**SIRT5, NAD-dependent protein deacylase sirtuin-5, mitochondrial in Sus scrofa [A0A287AF07]**

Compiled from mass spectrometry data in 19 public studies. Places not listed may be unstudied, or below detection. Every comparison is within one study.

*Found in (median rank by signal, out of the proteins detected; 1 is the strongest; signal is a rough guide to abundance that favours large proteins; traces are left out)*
* right ventricle | rank 770 of 5000 (1 study)
* heart left ventricle | rank 580 of 2400 (2 studies, 560 to 610)
* left ventricle | rank 890 of 5000 (1 study)
* right atrium | rank 1100 of 5200 (1 study)
* left atrium | rank 1100 of 5200 (1 study)
* skeletal muscle | rank 860 of 3000 (1 study)
* sperm | rank 680 of 1500 (2 studies, 360 to 990)
* sperm | rank 750 of 1700 (1 study)
* heart | rank 840 of 1400 (1 study)
* heart | rank 1100 of 2400 (1 study)
* oocytes | rank 1100 of 1700 (1 study)
* cerebral cortex | rank 1900 of 4600 (1 study)
* pancreatic ductal organoids | rank 2700 of 8300 (1 study)
* duodenum | rank 1800 of 3500 (1 study)
* liver | rank 2400 of 5600 (1 study)
* pancreas | rank 2600 of 6500 (2 studies, 2500 to 2700)
* longissimus dorsi muscle | rank 2500 of 5100 (1 study)
* pituitary gland | rank 2800 of 6400 (1 study)
* caudate nucleus | rank 2700 of 5100 (1 study)
* lung | rank 3600 of 6100 (1 study)

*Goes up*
* 6 months vs 0 months old, large-body Lijiang pigs, in longissimus dorsi muscle of large-body Lijiang pigs: 1.9-fold (n=3)

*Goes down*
* Duchenne muscular dystrophy model (DMD exon 52 deletion) vs wild type, in skeletal muscle (tibialis cranialis) of 3.5-month-old pigs: 1.7-fold (n=3)